# tiar-1, Cytotoxic granule-associated RNA binding protein tiar-1, Caenorhabditis elegans [Q95QV8]

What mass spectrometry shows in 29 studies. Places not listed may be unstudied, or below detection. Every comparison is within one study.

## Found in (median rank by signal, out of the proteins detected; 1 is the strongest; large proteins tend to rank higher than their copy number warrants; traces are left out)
- gonad  rank 470 of 2500 (1 study)
- whole organism  rank 900 of 4500 (5 studies, 440 to 1300)
- L4 larva  rank 860 of 3800 (2 studies, 830 to 880)
- whole body  rank 1100 of 5100 (8 studies, middle half 920 to 1300)
- whole animal  rank 1000 of 4700 (4 studies, 900 to 1100)
- dauer larva  rank 1000 of 3100 (1 study)
- gravid adult  rank 1100 of 3400 (1 study)
- larva  rank 1200 of 3300 (1 study)
- young adult  rank 1500 of 5200 (2 studies)
- embryo  rank 970 of 1900 (1 study)
- whole worm  rank 990 of 1400 (1 study)
- adult worm  rank 1300 of 2100 (1 study)
- intestine  rank 1300 of 2100 (1 study)

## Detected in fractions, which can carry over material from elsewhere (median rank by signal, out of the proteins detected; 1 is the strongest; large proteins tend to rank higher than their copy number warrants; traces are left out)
- L4 larva, mitochondria  rank 750 of 5900 (1 study)
- whole-animal lysate, soluble fraction  rank 770 of 4000 (1 study)

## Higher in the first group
- whole day 5 adult Caenorhabditis elegans worms | rpn-6 RNAi vs empty vector RNAi | quantified only in rpn-6 RNAi (n=3)

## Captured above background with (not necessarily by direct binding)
- anti-GFP immunoprecipitates from extracts of Caenorhabditis elegans embryos | TEBP-2::GFP IP vs untagged N2 IP | 2.2× (n=4, technical repeats)
- RNA pull-downs from UV-crosslinked young adult Caenorhabditis elegans lysates | gfp::lin-41 mRNA pulldown vs no-target control | quantified only in gfp::lin-41 mRNA (n=3)
- RNA pull-downs from UV-crosslinked young adult Caenorhabditis elegans lysates | gld-1::gfp mRNA pulldown vs no-target control | quantified only in gld-1::gfp mRNA (n=3)
- RNA pull-downs of endogenous transcripts from UV-crosslinked young adult Caenorhabditis elegans N2 lysates | gld-1 mRNA pulldown vs no-target control | 12× (n=2)
- RNA pull-downs of endogenous transcripts from UV-crosslinked young adult Caenorhabditis elegans N2 lysates | lin-41 mRNA pulldown vs no-target control | 4.3× (n=2)
- oligo(dT) pull-downs from young adult wild-type Caenorhabditis elegans worms | UV-crosslinked vs non-crosslinked oligo(dT) capture, wild type | 42× (n=2)

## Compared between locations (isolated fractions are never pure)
- Caenorhabditis elegans | gonad vs intestine, single-worm tissue | 7.1× higher (n=6)
- Caenorhabditis elegans | gonad vs intestine, tissue pooled from five worms | 3× higher (n=4)
- Caenorhabditis elegans | gonad vs intestine | 34× higher (n=3)